**Short-chain and medium-chain fatty acids in serum of male control C57BL/6 mice**

Male C57BL/6 mice received water by oral gavage as the control group of a microplastic-ingestion study, and their serum was analysed by targeted GC-MS after derivatization. The measured acids include short-chain fatty acids made mostly by gut microbes, branched-chain acids from bacterial amino acid fermentation, medium-chain fatty acids, lactate and succinate.

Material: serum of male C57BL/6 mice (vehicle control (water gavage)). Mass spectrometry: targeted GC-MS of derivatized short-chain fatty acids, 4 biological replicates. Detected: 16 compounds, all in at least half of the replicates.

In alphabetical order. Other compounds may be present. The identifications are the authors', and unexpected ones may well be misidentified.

  2-Methylbutyric acid
  2-Methylhexanoic acid
  4-Methylhexanoic acid
  4-Methylpentanoic acid
  Butyric acid
  Capric acid
  Caproic acid
  FA 9:0
  Heptanoic acid
  Isobutyric acid
  Isovaleric acid
  Lactic acid
  Octanoic acid
  Propionic acid
  Succinic acid
  Valeric acid

This is a fixed targeted panel, so the list is not ranked by amount.